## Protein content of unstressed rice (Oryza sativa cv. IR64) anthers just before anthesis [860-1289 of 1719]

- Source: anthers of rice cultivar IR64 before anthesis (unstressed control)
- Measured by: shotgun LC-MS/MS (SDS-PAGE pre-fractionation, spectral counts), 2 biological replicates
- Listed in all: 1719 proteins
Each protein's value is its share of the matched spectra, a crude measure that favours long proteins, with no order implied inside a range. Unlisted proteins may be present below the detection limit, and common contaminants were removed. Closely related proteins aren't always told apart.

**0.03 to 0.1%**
4-coumarate--CoA ligase-like 1 (4CLL1) [Q0DV32]; Adenylate kinase 3 (ADK-A) [Q08479]; Protein argonaute 1A (AGO1A) [Q6EU14]; Protein argonaute 4A (AGO4A) [Q9SDG8]; DEAD-box ATP-dependent RNA helicase 56 (AIP1) [Q0JM17]; Anthranilate synthase beta subunit 1, chloroplastic (ASB1) [Q7XUS2]; Carbamoyl phosphate synthase small chain, chloroplastic (CARA) [Q6YV23]; Cytosolic invertase 1 (CINV1) [Q69T31]; Oxygen-dependent coproporphyrinogen-III oxidase, chloroplastic (CPX) [Q7XPL2]; Probable D-2-hydroxyglutarate dehydrogenase, mitochondrial (D2HGDH) [Q7XI14]; Electron transfer flavoprotein subunit beta, mitochondrial (ETFB) [Q7F9U3].
Oxaloacetate tautomerase FAHD2, mitochondrial (FAHD2) [Q10B63]; Probable glutamyl endopeptidase, chloroplastic (GEP) [Q10MJ1]; Glutamine synthetase, chloroplastic (GLN2) [P14655]; Histidinol dehydrogenase, chloroplastic (HDH) [Q5NAY4]; IAA-amino acid hydrolase ILR1-like 1 (ILL1) [Q8S9S4]; IAA-amino acid hydrolase ILR1-like 7 (ILL7) [Q8H3C9]; Plant intracellular Ras-group-related LRR protein 3 (IRL3) [Q7XK44]; stress responsive protein, putative, expressed (LOC_Os01g01450.2); transporter family protein, putative, expressed (LOC_Os01g04190.4); ubiquitin carboxyl-terminal hydrolase 14, putative, expressed (LOC_Os01g08200.1); retrotransposon protein, putative, unclassified, expressed (LOC_Os01g08470.1).
tRNA synthetases class II domain containing protein, expressed (LOC_Os01g27520.1); ubiquitin carboxyl-terminal hydrolase 6, putative, expressed (LOC_Os01g36930.1); cytochrome P450 72A1, putative, expressed (LOC_Os01g43700.2); 60S ribosomal protein L18a, putative, expressed (LOC_Os01g47660.1); methyltransferase, putative, expressed (LOC_Os01g51870.1); NADH-ubiquinone oxidoreductase, mitochondrial precursor, putative, expressed (LOC_Os01g61410.3); ras-related protein, putative, expressed (LOC_Os01g62950.1); pectinesterase, putative, expressed (LOC_Os01g65790.1); THION24 - Plant thionin family protein precursor, expressed (LOC_Os02g03480.1); HEAT repeat family protein, putative, expressed (LOC_Os02g07120.1); 40S ribosomal protein S15a, putative, expressed (LOC_Os02g27760.1).
OsPLIM2a - LIM domain protein, putative actin-binding protein and transcription factor, expressed (LOC_Os02g42820.1); 3-isopropylmalate dehydratase small subunit 2, putative, expressed (LOC_Os02g43830.1); synthase, putative, expressed (LOC_Os02g45540.1); ornithine carbamoyltransferase, putative, expressed (LOC_Os02g47590.1); phospholipase D, putative, expressed (LOC_Os03g02740); 40S ribosomal protein S9-2, putative, expressed (LOC_Os03g05980); aminotransferase, putative, expressed (LOC_Os03g06200); tubulin/FtsZ domain containing protein, putative, expressed (LOC_Os03g11970.1); Ser/Thr protein phosphatase family protein, putative, expressed (LOC_Os03g13540); enolase, putative, expressed (LOC_Os03g15950); expressed protein (LOC_Os03g18510).
SMP-30/Gluconolaconase/LRE domain protein, putative, expressed (LOC_Os03g19452); NADH dehydrogenase 1 alpha subcomplex subunit 5, putative, expressed (LOC_Os03g19890); adenylosuccinate lyase, putative, expressed (LOC_Os03g19930); endoplasmic reticulum-Golgi intermediate compartment protein 3, putative, expressed (LOC_Os03g20520); expressed protein (LOC_Os03g20860); metallo-beta-lactamase family protein, putative, expressed (LOC_Os03g21460); 60S ribosomal protein L19-3, putative, expressed (LOC_Os03g21940); ABC transporter, ATP-binding protein, putative, expressed (LOC_Os03g32630); 60S ribosomal protein L19-3, putative, expressed (LOC_Os03g38260); ribosomal protein L13, putative, expressed (LOC_Os03g54890); ras-related protein, putative, expressed (LOC_Os03g62600).
FAD dependent oxidoreductase domain containing protein, expressed (LOC_Os04g14790.1); glutamate decarboxylase, putative, expressed (LOC_Os04g37500.1); chlorophyll A-B binding protein, putative, expressed (LOC_Os04g38410.1); UBA and UBX domain-containing protein, putative, expressed (LOC_Os04g39040.1); QRT3, putative, expressed (LOC_Os04g52320.1); pyruvate kinase, putative, expressed (LOC_Os04g58110.1); mitochondrial import inner membrane translocase subunit Tim17, putative, expressed (LOC_Os05g02060.1); PPR repeat domain containing protein, putative, expressed (LOC_Os05g05320.1); transmembrane 9 superfamily member, putative, expressed (LOC_Os05g07650.1); TRAF-type zinc finger family protein, expressed (LOC_Os05g23950.1); outer membrane protein, OMP85 family protein, expressed (LOC_Os05g39390.1).
NADH dehydrogenase flavoprotein 2, mitochondrial precursor, putative, expressed (LOC_Os05g43360.1); phenylalanyl-tRNA synthetase beta chain, putative, expressed (LOC_Os05g48510.1); aspartyl protease family protein, putative, expressed (LOC_Os05g51750.1); caffeoyl-CoA O-methyltransferase, putative, expressed (LOC_Os06g06980.1); inorganic H+ pyrophosphatase, putative, expressed (LOC_Os06g08080.1); ruvB-like 2, putative, expressed (LOC_Os06g08770.1); pantothenate kinase 4, putative, expressed (LOC_Os06g21980.1); POEI21 - Pollen Ole e I allergen and extensin family protein precursor, expressed (LOC_Os06g36240.1); photosystem II P680 chlorophyll A apoprotein, putative, expressed (LOC_Os06g39708.1); expressed protein (LOC_Os06g40320.1); pollen allergen, putative, expressed (LOC_Os06g44470.1).
fasciclin-like arabinogalactan precursor protein, putative, expressed (LOC_Os06g44660.1); uncharacterized protein At4g06744 precursor, putative, expressed (LOC_Os07g07990.1); ubiquinol-cytochrome C chaperone family protein, putative, expressed (LOC_Os07g30790.1); insulin-degrading enzyme, putative, expressed (LOC_Os07g38270.1); glycerophosphoryl diester phosphodiesterase family protein, putative, expressed (LOC_Os07g41150.1); 60S ribosomal protein L22-2, putative, expressed (LOC_Os07g47710.1); 2-oxo acid dehydrogenases acyltransferase domain containing protein, expressed (LOC_Os08g33440.1); adenylyl cyclase-associated protein, putative, expressed (LOC_Os08g34780.1); peptidase, putative, expressed (LOC_Os08g40110.2); dihydroxy-acid dehydratase, putative, expressed (LOC_Os08g44530.1); polyadenylate-binding protein, putative, expressed (LOC_Os09g02700.1).
ribosomal protein L22, putative, expressed (LOC_Os09g08430.1); lecithine cholesterol acyltransferase, putative, expressed (LOC_Os09g27210); RNA recognition motif containing protein, putative, expressed (LOC_Os09g28810.1); expressed protein (LOC_Os09g31458.1); pyridoxamine 5'-phosphate oxidase family protein, putative, expressed (LOC_Os10g23120); retrotransposon protein, putative, unclassified, expressed (LOC_Os10g25990); ubiquitin family protein, putative, expressed (LOC_Os10g39620); GTP binding protein, putative, expressed (LOC_Os10g40110); ACT domain containing protein, expressed (LOC_Os11g14950); peptidase, M24 family protein, putative, expressed (LOC_Os11g33330); WD domain, G-beta repeat domain containing protein, expressed (LOC_Os11g39650).
tetratricopeptide repeat domain containing protein, expressed (LOC_Os11g46230.2); ferritin-1, chloroplast precursor, putative, expressed (LOC_Os12g01530); bifunctional aspartokinase/homoserine dehydrogenase, putative, expressed (LOC_Os12g03190); bifunctional monodehydroascorbate reductase and carbonic anhydrasenectarin-3 precursor, putative, expressed (LOC_Os12g05730); vesicle tethering family protein, putative, expressed (LOC_Os12g35360); homocysteine S-methyltransferase protein, putative, expressed (LOC_Os12g41390); Mitogen-activated protein kinase 1 (MPK1) [Q84UI5]; Membrane steroid-binding protein 1 (MSBP1) [Q9FVZ7]; Cycloartenol synthase (Os02g0139700) [Q6Z2X6]; Probable nucleoredoxin 1-2 (Os03g0405900) [Q7Y0F2]; Zinc finger BED domain-containing protein RICESLEEPER 2 (Os03g0733400) [Q6AVI0].
Probable protein phosphatase 2C 59 (Os06g0698300) [Q5Z6F5]; Small ribosomal subunit protein uS15y (Os08g0117300) [Q69UI1]; Puromycin-sensitive aminopeptidase (Os08g0562700) [B7EA73]; Ferrochelatase-1, chloroplastic (Os09g0297000) [Q69TB1]; Probable 6-phosphogluconolactonase 4, chloroplastic (Os09g0529100) [Q69NG5]; Probable protein phosphatase 2C 70 (Os09g0558000) [Q653S3]; Alpha-galactosidase (Os10g0493600) [Q9FXT4]; Phenylalanine ammonia-lyase (PAL) [P14717]; Proteasome subunit beta type-2 (PBD1) [Q9LST6]; Pyruvate decarboxylase 3 (PDC3) [Q0D3D2]; Protein disulfide isomerase-like 2-3 (PDIL2-3) [Q67UF5].
Serine/threonine-protein phosphatase PP2A-2 catalytic subunit (PP2A2) [Q10BT5]; Peroxiredoxin-2F, mitochondrial (PRXIIF) [Q9SDD6]; Cysteine synthase (RCS1) [Q9XEA6]; Ras-related protein RIC2 (RIC2) [P40393]; Small ribosomal subunit protein uS9 (RPS16A) [Q0IQF7]; SKP1-like protein 1 (SKP1) [Q6PL11]; SEC1 family transport protein SLY1 (SLY1) [Q851W1]; Spermidine synthase 1 (SPDSYN1) [Q9SMB1]; Probable sucrose-phosphate synthase 4 (SPS4) [Q6ZHZ1]; Stearoyl-[acyl-carrier-protein] 9-desaturase 2, chloroplastic (SSI2) [Q8S059]; UMP-CMP kinase 3 (URA6) [Q7XI40].

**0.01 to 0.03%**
Nuclear cap-binding protein subunit 1 (ABH1); Alcohol dehydrogenase 1 (ADH1); Acetolactate synthase 1, chloroplastic (ALS1); Apoptosis inhibitor 5-like protein API5 (API5); 2-Cys peroxiredoxin BAS1, chloroplastic (BAS1); Beta-glucosidase 7 (BGLU7); Heat shock 70 kDa protein BIP2 (BIP2); Serine carboxypeptidase 3 (CBP3); Cytochrome c (CC-1); Cyclin-dependent kinase F-1 (CDKF-1); Magnesium-chelatase subunit ChlI, chloroplastic (CHLI); Probable calcium-binding protein CML32 (CML32); Cullin-1 (CUL1); Cyclase-like protein 1 (CYL1); Cytochrome P450 714D1 (CYP714D1); Phospho-2-dehydro-3-deoxyheptonate aldolase 2, chloroplastic (DAHPS2); Expansin-A26 (EXPA26); GDP-mannose 3,5-epimerase 1 (GME-1).
Glutaredoxin-C8 (GRXC8); Probable glutathione S-transferase GSTF1 (GSTF1); Probable potassium transporter 2 (HAK2); IAA-amino acid hydrolase ILR1-like 9 (ILL9); translocon-associated protein beta domain containing protein, expressed (LOC_Os01g01307.1); transposon protein, putative, unclassified, expressed (LOC_Os01g03070.2); expressed protein (LOC_Os01g03760.1); expressed protein (LOC_Os01g07100.1); protein of unknown function domain containing protein, expressed (LOC_Os01g07810.2); choline/ethanolamine kinase, putative, expressed (LOC_Os01g08760.1); miro, putative, expressed (LOC_Os01g15010.1); PUR ALPHA-1, putative, expressed (LOC_Os01g15600.1); translation machinery-associated protein 20, putative, expressed (LOC_Os01g21180.1); bifunctional 3-dehydroquinate dehydratase/shikimate dehydrogenase,chloroplast precursor, putative, expressed (LOC_Os01g27750.1); SIT4 phosphatase-associated protein domain containing protein, expressed (LOC_Os01g40340.2); aspartic proteinase, putative, expressed (LOC_Os01g41550.1); RNA recognition motif containing protein, putative, expressed (LOC_Os01g42820.2); HD domain containing protein 2, putative, expressed (LOC_Os01g45390.2).
vacuolar ATP synthase subunit E, putative, expressed (LOC_Os01g46980.1); AMP-binding enzyme, putative, expressed (LOC_Os01g48910.2); Ser/Thr protein phosphatase family protein, putative, expressed (LOC_Os01g49690.1); WD domain, G-beta repeat domain containing protein, expressed (LOC_Os01g51300.2); mitochondrial-processing peptidase subunit, mitochondrial precursor, putative, expressed (LOC_Os01g51390.1); ras-related protein, putative, expressed (LOC_Os01g51700.1); ubiquinone oxidoreductase, putative, expressed (LOC_Os01g52214.1); trehalose synthase, putative, expressed (LOC_Os01g53000.1); AMP-binding enzyme, putative, expressed (LOC_Os01g55590.1); expressed protein (LOC_Os01g55770.1); ubiquitin carboxyl-terminal hydrolase, putative, expressed (LOC_Os01g56490.1); expressed protein (LOC_Os01g56910.1); expressed protein (LOC_Os01g59740.1); NADH-cytochrome b5 reductase, putative, expressed (LOC_Os01g59930.1); E2F-related protein, putative, expressed (LOC_Os01g60110.1); uricase, putative, expressed (LOC_Os01g64520.2); signal recognition particle 72 kDa protein, putative, expressed (LOC_Os01g66560.1); beta-hexosaminidase precursor, putative, expressed (LOC_Os01g66700.1).
adaptin, putative, expressed (LOC_Os01g68750.1); selenium-binding protein, putative, expressed (LOC_Os01g68770.1); eukaryotic peptide chain release factor subunit 1-1, putative, expressed (LOC_Os01g71270.1); 40S ribosomal protein S10, putative, expressed (LOC_Os01g73160.1); tetratricopeptide repeat domain containing protein, expressed (LOC_Os02g01030.2); invertase/pectin methylesterase inhibitor family protein, putative, expressed (LOC_Os02g01300.1); lactate/malate dehydrogenase, putative, expressed (LOC_Os02g01510.1); IQ calmodulin-binding motif family protein, putative, expressed (LOC_Os02g01520.1); GDSL-like lipase/acylhydrolase, putative, expressed (LOC_Os02g01980.1); expressed protein (LOC_Os02g02240.1); retrotransposon protein, putative, unclassified, expressed (LOC_Os02g04540.1); inactive receptor kinase At2g26730 precursor, putative, expressed (LOC_Os02g07810.1); glycerophosphoryl diester phosphodiesterase family protein, putative, expressed (LOC_Os02g09450.3); EF hand family protein, putative, expressed (LOC_Os02g10470.1); Ubiquitin family domain containing protein, expressed (LOC_Os02g10510.1); KH domain-containing protein, putative, expressed (LOC_Os02g13130.2); xaa-Pro dipeptidase, putative, expressed (LOC_Os02g13140.1); CID11, putative, expressed (LOC_Os02g14760.2).
L1P family of ribosomal proteins domain containing protein, expressed (LOC_Os02g21660.3); 26S protease regulatory subunit 6B, putative, expressed (LOC_Os02g21970.1); fruit protein PKIWI502, putative, expressed (LOC_Os02g22260.1); RNA-binding protein-like, putative, expressed (LOC_Os02g29480.1); SacI homology domain containing protein, expressed (LOC_Os02g34884.1); aldose 1-epimerase, putative, expressed (LOC_Os02g36600.1); expressed protein (LOC_Os02g37910.1); oxidoreductase, short chain dehydrogenase/reductase family, putative, expressed (LOC_Os02g38440.1); 26S proteasome non-ATPase regulatory subunit 6, putative, expressed (LOC_Os02g38810.1); calcium-binding mitochondrial protein anon-60Da, putative, expressed (LOC_Os02g39550.1); UDP-glucose glycoprotein glucosyltransferase 1 precursor, putative, expressed (LOC_Os02g44510.1); tetratricopeptide repeat, putative, expressed (LOC_Os02g48620.1); expressed protein (LOC_Os02g48630.1); fasciclin-like arabinogalactan precursor protein, putative, expressed (LOC_Os02g49420.1); caleosin related protein, putative, expressed (LOC_Os02g50140.1); glycosyl hydrolase family 3 protein, putative, expressed (LOC_Os02g51620.1); regulator of ribonuclease, putative, expressed (LOC_Os02g52430.1); OsSub22 - Putative Subtilisin homologue, expressed (LOC_Os02g53860.1).
expressed protein (LOC_Os02g58300.1); dehydrogenase, putative, expressed (LOC_Os03g01190); expressed protein (LOC_Os03g01420); dual specificity protein phosphatase, putative, expressed (LOC_Os03g01750); retrotransposon protein, putative, unclassified, expressed (LOC_Os03g01930); cysteinyl-tRNA synthetase, putative, expressed (LOC_Os03g04960); aminotransferase, putative, expressed (LOC_Os03g07570); pleckstrin homology domain-containing protein-related taxo, putative, expressed (LOC_Os03g11140); MA3 domain containing protein, expressed (LOC_Os03g12180); caleosin related protein, putative, expressed (LOC_Os03g12230); polyadenylate-binding protein, putative, expressed (LOC_Os03g17030); malonyl CoA-acyl carrier protein transacylase, mitochondrial precursor, putative, expressed (LOC_Os03g18590); AMP-binding enzyme, putative, expressed (LOC_Os03g19250); pectinesterase, putative, expressed (LOC_Os03g19610); ABC transporter, ATP-binding protein, putative, expressed (LOC_Os03g21490); aminotransferase domain containing protein, putative, expressed (LOC_Os03g24460); cbbY, putative, expressed (LOC_Os03g36750); ribosomal protein L13, putative, expressed (LOC_Os03g37970).
metal ion binding protein, putative, expressed (LOC_Os03g38970); cytosolic 5-nucleotidase III, putative, expressed (LOC_Os03g44660); dehydrogenase, putative, expressed (LOC_Os03g45320); transposon protein, putative, unclassified, expressed (LOC_Os03g47790); valyl-tRNA synthetase, putative, expressed (LOC_Os03g48850); phosphatidylinositol 4-kinase PI4K, putative, expressed (LOC_Os03g50320); 3,4-dihydroxy-2-butanone kinase, putative, expressed (LOC_Os03g51000); nucleic acid binding protein, putative, expressed (LOC_Os03g52490); periplasmic beta-glucosidase precursor, putative, expressed (LOC_Os03g53800); semialdehyde dehydrogenase, NAD binding domain containing protein, putative, expressed (LOC_Os03g55280); 4Fe-4S binding domain containing protein, expressed (LOC_Os03g56300); histidine acid phosphatase, putative, expressed (LOC_Os03g60370); cinnamoyl CoA reductase, putative, expressed (LOC_Os03g60380); expressed protein (LOC_Os03g60740); proteasome subunit, putative, expressed (LOC_Os03g63430); protein transport protein Sec24-like, putative, expressed (LOC_Os04g04020.1); transketolase, chloroplast precursor, putative, expressed (LOC_Os04g19740.1); pollen allergen, putative, expressed (LOC_Os04g25190.1).
pentatricopeptide repeat domain containing protein, putative, expressed (LOC_Os04g25410.1); pollen allergen, putative, expressed (LOC_Os04g26190.1); 1,4-alpha-glucan-branching enzyme 2, chloroplast precursor, putative, expressed (LOC_Os04g33460.1); hydrolase, alpha/beta fold family domain containing protein, expressed (LOC_Os04g36620.1); carboxyvinyl-carboxyphosphonate phosphorylmutase, putative, expressed (LOC_Os04g42580.1); expressed protein (LOC_Os04g44290.1); expressed protein (LOC_Os04g44560.1); OsSub42 - Putative Subtilisin homologue, expressed (LOC_Os04g45960.1); pectinacetylesterase domain containing protein, expressed (LOC_Os04g51340.1); proteasome/cyclosome repeat containing protein, expressed (LOC_Os04g51910.1); expressed protein (LOC_Os04g54410.1); FGGY family of carbohydrate kinases, putative, expressed (LOC_Os04g55410.1); NADPH reductase, putative, expressed (LOC_Os04g55960.1); hydrolase, NUDIX family, domain containing protein, expressed (LOC_Os04g58900.1); peroxidase precursor, putative, expressed (LOC_Os04g59150.1); DNA-binding protein-related, putative, expressed (LOC_Os05g01050.2); AMP-binding enzyme, putative, expressed (LOC_Os05g04170.4); proline synthetase co-transcribed bacterial homolog protein, putative, expressed (LOC_Os05g05740.1).
nifU, putative, expressed (LOC_Os05g06330.1); dihydrolipoyl dehydrogenase, putative, expressed (LOC_Os05g06460.1); acyl-coenzyme A dehydrogenase, mitochondrial precursor, putative, expressed (LOC_Os05g07090.3); serine/threonine protein phosphatase 5, putative, expressed (LOC_Os05g11550.2); TsetseEP precursor, putative, expressed (LOC_Os05g13850.1); eukaryotic translation initiation factor 3 subunit E-interacting protein, putative, expressed (LOC_Os05g13950.1); glyoxalase family protein, putative, expressed (LOC_Os05g22970.1); reticulon domain containing protein, putative, expressed (LOC_Os05g24770.1); PPR repeat domain containing protein, putative, expressed (LOC_Os05g30240.1); golgi transport complex protein-related, putative, expressed (LOC_Os05g31490.1); sec23/Sec24 zinc finger family protein, expressed (LOC_Os05g37120.1); phosphoribosyl transferase, putative, expressed (LOC_Os05g38170.1); single-stranded DNA-binding protein, putative, expressed (LOC_Os05g43440.1); mitochondrial ATP synthase g subunit family protein, putative, expressed (LOC_Os05g45740.2); eukaryotic translation initiation factor 5B, putative, expressed (LOC_Os05g51500.1); ribosomal protein L13, putative, expressed (LOC_Os06g02510.1); chaperone protein dnaJ, putative, expressed (LOC_Os06g02620.1); 3-phosphoshikimate 1-carboxyvinyltransferase, chloroplast precursor, putative, expressed (LOC_Os06g04280.1).
GDSL-like lipase/acylhydrolase, putative, expressed (LOC_Os06g05550.1); cystathionine gamma-synthase, putative, expressed (LOC_Os06g07960.1); chaperonin, putative, expressed (LOC_Os06g09679.3); OsPOP12 - Putative Prolyl Oligopeptidase homologue, expressed (LOC_Os06g11180.1); peroxidase family protein, expressed (LOC_Os06g13050.1); alpha-mannosidase 2, putative, expressed (LOC_Os06g13650.3); plastocyanin-like domain containing protein, putative, expressed (LOC_Os06g17730.1); transmembrane 9 superfamily member, putative, expressed (LOC_Os06g37160.1); WD domain, G-beta repeat domain containing protein, expressed (LOC_Os06g39760.1); SNF7 domain containing protein, putative, expressed (LOC_Os06g40620.2); DnaK family protein, putative, expressed (LOC_Os06g46600.1); peroxidase precursor, putative, expressed (LOC_Os06g48020.1); ubiquitin interaction motif family protein, expressed (LOC_Os06g49800.1); coiled-coil domain-containing protein 90A, mitochondrial precursor, putative, expressed (LOC_Os06g49890.1); GTPase activating protein, putative, expressed (LOC_Os07g01780.1); ribosomal protein L13, putative, expressed (LOC_Os07g01870.1); ras-related protein, putative, expressed (LOC_Os07g09680.1); expressed protein (LOC_Os07g13590.1).
B12D protein, putative, expressed (LOC_Os07g17310.1); glucose-6-phosphate 1-dehydrogenase, chloroplast precursor, putative, expressed (LOC_Os07g22350.1); nitrilase, putative, expressed (LOC_Os07g30170.1); proteasome subunit, putative, expressed (LOC_Os07g30840.4); endoribonuclease, putative, expressed (LOC_Os07g33240.1); hydrolase, NUDIX family, domain containing protein, expressed (LOC_Os07g36190.1); expressed protein (LOC_Os07g38840.2); 5-formyltetrahydrofolate cyclo-ligase, putative, expressed (LOC_Os07g39070.1); RNA recognition motif containing protein, putative, expressed (LOC_Os07g39560.3); C2 domain containing protein, putative, expressed (LOC_Os07g39620.1); expressed protein (LOC_Os07g39840.1); PPR repeat domain containing protein, putative, expressed (LOC_Os07g40800.1); stress responsive A/B Barrel domain containing protein, expressed (LOC_Os07g41820.1); 60S ribosomal protein, putative, expressed (LOC_Os07g42170.1); folic acid synthesis protein, putative, expressed (LOC_Os07g42632.3); GTP-binding protein, putative, expressed (LOC_Os07g43470.1); LYR motif containing protein, putative, expressed (LOC_Os07g44650.1); acyl-CoA dehydrogenase family member 10, putative, expressed (LOC_Os07g47820.1).
stress responsive protein, putative, expressed (LOC_Os07g48460.1); D-alanine--D-alanine ligase family, putative, expressed (LOC_Os07g49110.1); pectinesterase inhibitor domain containing protein, expressed (LOC_Os08g04650.1); monocopper oxidase, putative, expressed (LOC_Os08g05820.1); diacylglycerol kinase, putative, expressed (LOC_Os08g08110.1); RNA recognition motif containing protein, putative, expressed (LOC_Os08g09100.1); expressed protein (LOC_Os08g12600.1); FabA-like domain containing protein, expressed (LOC_Os08g12840.1); fasciclin-like arabinogalactan protein 8 precursor, putative, expressed (LOC_Os08g23180.1); class I glutamine amidotransferase, putative, expressed (LOC_Os08g23730.1); co-chaperone GrpE protein, putative, expressed (LOC_Os08g25090.2); pyrophosphate--fructose 6-phosphate 1-phosphotransferase subunit alpha, putative, expressed (LOC_Os08g25720.1); glycerophosphoryl diester phosphodiesterase family protein, putative, expressed (LOC_Os08g39350.1); dehydrogenase, putative, expressed (LOC_Os08g43190.2); male sterility protein 2, putative, expressed (LOC_Os08g44360.1); transferase family protein, putative, expressed (LOC_Os08g44840.1); ENTH domain containing protein, expressed (LOC_Os08g45230.1); co-chaperone GrpE protein, putative, expressed (LOC_Os09g11250.1).
ras-related protein, putative, expressed (LOC_Os09g15790.1); aldose 1-epimerase, putative, expressed (LOC_Os09g15820.2); haloacid dehalogenase-like hydrolase family protein, putative, expressed (LOC_Os09g24230.1); pectinesterase, putative, expressed (LOC_Os09g26360.1); choline/ethanolamine kinase, putative, expressed (LOC_Os09g26700.1); aldehyde dehydrogenase, putative, expressed (LOC_Os09g26880.1); caffeoyl-CoA O-methyltransferase, putative, expressed (LOC_Os09g30360.1); endonuclease/exonuclease/phosphatase family domain containing protein, expressed (LOC_Os09g32440.1); acyl-coenzyme A thioesterase 10, mitochondrial precursor, putative, expressed (LOC_Os09g34190.1); triosephosphate isomerase, chloroplast precursor, putative, expressed (LOC_Os09g36450.1); protein of unknown function domain containing protein, expressed (LOC_Os09g37006.2); peroxisomal multifunctional enzyme type 2, putative, expressed (LOC_Os09g37280.2); vacuolar ATP synthase 98 kDa subunit, putative, expressed (LOC_Os10g10500); 3-ketoacyl-CoA thiolase, peroxisomal precursor, putative, expressed (LOC_Os10g31950); vacuolar protein-sorting protein bro1, putative, expressed (LOC_Os10g35250); HOTHEAD precursor, putative, expressed (LOC_Os10g38050); phospholipase D, putative, expressed (LOC_Os10g38060); MSP domain containing protein, expressed (LOC_Os10g40140).
60S ribosomal protein L27-3, putative, expressed (LOC_Os10g41470); eukaryotic translation initiation factor 3 subunit B, putative, expressed (LOC_Os10g41960); mitochondrial carrier protein, putative, expressed (LOC_Os10g42299); expressed protein (LOC_Os10g42540); protein transport protein Sec61 subunit beta, putative, expressed (LOC_Os11g01300); alpha-N-arabinofuranosidase, putative, expressed (LOC_Os11g03780); phosphatidylinositol-4-phosphate 5-kinase, putative, expressed (LOC_Os11g04840); ribosomal protein L3, putative, expressed (LOC_Os11g06750); expressed protein (LOC_Os11g08680); chlorophyll A-B binding protein, putative, expressed (LOC_Os11g13890); expressed protein (LOC_Os11g16320); protein transport protein, putative, expressed (LOC_Os11g24560); expressed protein (LOC_Os11g36230); expressed protein (LOC_Os11g37560); glucan endo-1,3-beta-glucosidase precursor, putative, expressed (LOC_Os11g47820); outer membrane protein, OMP85 family, putative, expressed (LOC_Os12g01500); alpha-N-arabinofuranosidase, putative, expressed (LOC_Os12g03530); ribulose bisphosphate carboxylase small chain, chloroplast precursor, putative, expressed (LOC_Os12g19470.1).
amidohydrolase, putative, expressed (LOC_Os12g28270); glycine-rich RNA-binding protein 7, putative, expressed (LOC_Os12g31800); glutathione synthetase, chloroplast precursor, putative, expressed (LOC_Os12g34380); heparanase-like protein precursor, putative, expressed (LOC_Os12g38920); phosphoribosyl transferase, putative, expressed (LOC_Os12g39860); Probable diaminopimelate decarboxylase, chloroplastic (LYSA); Methylcrotonoyl-CoA carboxylase subunit alpha, mitochondrial (MCCA); Probable monogalactosyldiacylglycerol synthase 1, chloroplastic (MGD1); Mitogen-activated protein kinase 16 (MPK16); Mitogen-activated protein kinase 6 (MPK6); Probable histone H2A.5 (Os01g0502700); Ribose-phosphate pyrophosphokinase 3, chloroplastic (Os01g0723600); UDP-D-apiose/UDP-D-xylose synthase (Os01g0969100); Ubiquitin-like modifier-activating enzyme 5 (Os02g0506500); Beta-galactosidase 6 (Os03g0255100); Elongation factor 1-delta 2 (Os03g0406200); Ferredoxin--NADP reductase, root isozyme, chloroplastic (Os03g0784700); Probable protein phosphatase 2C 42 (Os04g0500900).
Histidine--tRNA ligase, cytoplasmic (Os05g0150900); Proteasome subunit alpha type-4-2 (Os06g0167600); Probable 6-phosphogluconolactonase 3, chloroplastic (Os08g0547100); Proteasome subunit alpha type-7-A (Os08g0548900); Ubiquitin-fold modifier-conjugating enzyme 1 (Os10g0205200); Zinc finger CCCH domain-containing protein 63 (Os11g0472000); Probable bifunctional methylthioribulose-1-phosphate dehydratase/enolase-phosphatase E1 (Os11g0484000); Probable dolichyl-diphosphooligosaccharide--protein glycosyltransferase subunit 3 (OST3); DnaJ protein P58IPK homolog B (P58B); Probable aquaporin PIP1-2 (PIP1-2); Probable aquaporin PIP2-2 (PIP2-2); LIM domain-containing protein PLIM2b (PLIM2B); Pectinesterase inhibitor 12 (PMEI12); Serine/threonine-protein phosphatase PP2A-1 catalytic subunit (PP2A1); Probable protein phosphatase 2C member 13, mitochondrial (PP2C13); Photosystem II 22 kDa protein 1, chloroplastic (PSBS1); Aspartate carbamoyltransferase, chloroplastic (PYRB); Cysteine synthase (RCS3).
Small ribosomal subunit protein eS10y (RPS10-2); Small ribosomal subunit protein uS19 (RPS15); 1,4-alpha-glucan-branching enzyme, chloroplastic/amyloplastic (SBE1); Large ribosomal subunit protein uL16z (SC34); Thioredoxin H1 (TRXH); Probable UDP-arabinose 4-epimerase 3 (UEL-3); UDP-glucose 4-epimerase 3 (UGE-3); Probable uridine nucleosidase 1 (URH1); Vacuolar protein sorting-associated protein 9A (VPS9A); Obg-like ATPase 1 (YCHF1).